Title: Myxococcus xanthus MXAN_0759 (Type II/IV secretion system ATPase, TadA family)

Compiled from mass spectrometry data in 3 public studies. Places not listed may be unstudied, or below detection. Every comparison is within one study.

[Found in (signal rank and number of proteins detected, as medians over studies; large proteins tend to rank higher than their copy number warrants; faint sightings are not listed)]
cultured cells | rank 1000 of 4300 (3 studies, 400 to 1800)

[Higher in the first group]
exponentially growing suspension cultures of Myxococcus xanthus DK1622 in CTT medium | ddiA deletion vs wild type | 1.7× (n=4)
exponentially growing suspension cultures of Myxococcus xanthus DK1622 in CTT medium | ddiA deletion vs wild type, both treated with mitomycin C for 5 h | 1.7× (n=4)